Title: CMPK1 (UMP-CMP kinase) in Canis lupus

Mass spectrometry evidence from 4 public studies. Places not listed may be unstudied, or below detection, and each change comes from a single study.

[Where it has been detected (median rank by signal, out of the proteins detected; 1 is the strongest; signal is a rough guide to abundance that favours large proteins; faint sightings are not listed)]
- endothelial colony-forming cells  #470 of 7200 (1 study)
- SI-6 cells (Canis lupus familiaris with Influenza A virus)  #480 of 1300 (1 study)
- MDCK cells (Canis lupus familiaris with Influenza A virus)  #510 of 1300 (1 study)

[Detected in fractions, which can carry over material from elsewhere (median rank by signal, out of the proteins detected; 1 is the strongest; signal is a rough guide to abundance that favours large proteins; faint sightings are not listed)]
- distal colon, mucus  #290 of 3600 (1 study)
- proximal colon, mucus  #320 of 3200 (1 study)
- jejunum, mucus  #520 of 3500 (1 study)
- ileum, mucus  #690 of 3100 (1 study)
- duodenum, mucus  #730 of 3300 (1 study)

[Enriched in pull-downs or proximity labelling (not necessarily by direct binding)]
- BirA*-Afadin fusions vs BirA* alone [streptavidin pull-downs of biotinylated proteins from MDCK T23 cells]: 3.5-fold (n=2)